# CTSZ (Cathepsin X), Callithrix jacchus

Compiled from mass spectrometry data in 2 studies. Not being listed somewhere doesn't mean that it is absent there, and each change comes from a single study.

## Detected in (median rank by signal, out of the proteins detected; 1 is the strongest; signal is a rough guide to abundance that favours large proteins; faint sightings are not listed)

testis  #310 of 2500 (1 study)
testicular peritubular cells  #1400 of 2200 (1 study)

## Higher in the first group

bleomycin (25 µg/ml, 24 h, analysed after 10 days) vs DMSO vehicle, in immortalized marmoset testicular peritubular cells (iMKTPC) in culture: 1.6x (n=4)